== GUCY2C, Guanylyl cyclase C in Homo sapiens ==

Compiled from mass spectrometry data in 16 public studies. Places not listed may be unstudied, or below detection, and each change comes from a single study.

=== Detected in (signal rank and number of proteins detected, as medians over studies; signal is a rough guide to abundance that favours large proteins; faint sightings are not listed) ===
- colorectal cancer organoids [#1100 of 6200 (1 study)]
- intestinal organoid monolayers (Homo sapiens with microbial community) [#2200 of 6300 (1 study)]
- SW1463 cells [#2900 of 8600 (1 study)]
- Caco-2 cells [#2600 of 5200 (1 study)]
- GP2d cells [#3200 of 6200 (1 study)]
- patient-derived tumoroids [#3300 of 6600 (1 study)]
- LS1034 cells [#4400 of 7900 (1 study)]
- colon organoids [#4200 of 6800 (1 study)]
- MIA PaCa-2 cells [#4800 of 8600 (1 study)]
- jejunal enterocytes [#4100 of 6200 (1 study)]
- MDA-MB-468 cells [#6200 of 11000 (1 study)]

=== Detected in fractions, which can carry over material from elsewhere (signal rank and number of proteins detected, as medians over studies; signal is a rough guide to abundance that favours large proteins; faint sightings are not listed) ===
- Caco-2 cells, membranes [#500 of 2600 (1 study)]
- amniotic fluid, extracellular vesicles [#760 of 3400 (1 study)]

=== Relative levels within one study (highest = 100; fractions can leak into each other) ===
- Caco-2 cells membranes 100

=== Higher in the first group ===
- differentiated cells vs stem cells, in differentiated epithelial cells of human colon organoids grown in vitro vs stem cells of human colon organoids grown in vitro: 1.8× (n=3)
- goblet cells vs stem cells, in goblet cells of human colon organoids grown in vitro vs stem cells of human colon organoids grown in vitro: 1.6× (n=3)
- signet ring carcinoma cells vs non-cancerous epithelial cells, in laser-microdissected cells from formalin-fixed prostate tissue of a patient with signet ring cell carcinoma: quantified only in signet ring cells (n=3)

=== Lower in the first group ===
- interferon gamma (600 ng/ml, 48 h) vs DMSO vehicle control, in colorectal cancer patient-derived organoid cells expanded in culture: 1.7× (n=3)
- Zika virus infection vs mock, in empty-vector control cells, in human Huh7.5 hepatoma cells transduced with lentivirus: 2.5× (n=4)
- dengue virus 2 infection vs mock, in empty-vector control cells, in human Huh7.5 hepatoma cells transduced with lentivirus: 2.5× (n=5)
- acidic pH 6.4 vs pH 7.4, both in hypoxia, in human SW1222 colorectal cancer cells: 1.7× (n=3)

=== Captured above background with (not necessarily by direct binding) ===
- basolateral biotinylated pull-down vs non-biotinylated background, in NeutrAvidin pull-downs from polarized human T84 cell monolayers on transwell inserts: 5.5× (n=4)